Caenorhabditis elegans rps-26 Small ribosomal subunit protein eS26

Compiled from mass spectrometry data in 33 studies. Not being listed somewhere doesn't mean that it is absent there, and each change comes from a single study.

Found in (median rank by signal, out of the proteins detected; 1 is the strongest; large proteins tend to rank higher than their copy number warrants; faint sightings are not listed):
• whole body — no. 110 of 5100 (9 studies, middle half 14 to 550)
• adult worm — no. 83 of 2100 (1 study)
• L4 larva — no. 130 of 3800 (2 studies, 38 to 210)
• gonad — no. 120 of 2500 (1 study)
• larva — no. 150 of 3300 (1 study)
• whole organism — no. 190 of 4100 (6 studies, 84 to 1300)
• whole worm — no. 120 of 1400 (1 study)
• embryo — no. 150 of 1900 (1 study)
• intestine — no. 170 of 2100 (1 study)
• germline — no. 110 of 720 (1 study)
• young adult — no. 360 of 4900 (3 studies, 190 to 1100)
• gravid adult — no. 330 of 3400 (1 study)
• whole animal — no. 430 of 4700 (4 studies, 67 to 790)
• dauer larva — no. 380 of 3100 (1 study)

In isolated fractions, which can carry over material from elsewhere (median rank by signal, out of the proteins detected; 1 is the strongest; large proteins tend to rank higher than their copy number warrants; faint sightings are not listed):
• L4 larva, mitochondria — no. 19 of 5900 (1 study)
• whole animal, polysomes — no. 90 of 2900 (1 study)
• whole animal, insoluble fraction — no. 140 of 3900 (1 study)
• whole-animal lysate, insoluble fraction — no. 170 of 2700 (1 study)
• whole-animal lysate, soluble fraction — no. 270 of 4000 (1 study)
• larva, soluble fraction — no. 190 of 790 (1 study)

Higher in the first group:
• whole daf-2(e1370) mutant Caenorhabditis elegans larvae; L3 larvae (exiting dauer) vs dauer larvae: 4.7-fold (n=3)
• insoluble fraction of lysate from non-synchronized hsp-17 deletion Caenorhabditis elegans heated at 37 °C; added Hsp16.2 vs no added chaperone: 3.7-fold (n=4)

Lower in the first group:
• single whole adult Caenorhabditis elegans worms; adult day 10 vs adult day 1: 3-fold (n=10)
• single whole adult Caenorhabditis elegans worms; adult day 5 vs adult day 1: 3-fold (n=11)
• insoluble protein aggregates from Caenorhabditis elegans; day 6 vs day 0, wild type: 1.9-fold (n=3)
• insoluble fraction of lysate from non-synchronized hsp-17 deletion Caenorhabditis elegans heated at 37 °C; added Sip1 vs no added chaperone: 1.6-fold (n=4)
• whole adult C. elegans worms; day 5 vs day 1 of adulthood, wild type: 2.4-fold (n=4)
• whole adult C. elegans worms; day 15 vs day 1 of adulthood, wild type: 3.7-fold (n=4)
• whole adult Caenorhabditis elegans worms fed E. coli HT115; tif-1A RNAi vs control RNAi at adult day 12: 1.5-fold (n=5)
• whole adult Caenorhabditis elegans worms fed E. coli HT115; adult day 12 vs adult day 2, both control RNAi: 1.8-fold (n=5)
• whole 4-day-old adult Caenorhabditis elegans EG1285 unc-47p::GFP GABAergic reporter worms; 200 µg/mL silica nanoparticles vs water mock control: 1.5-fold (n=6)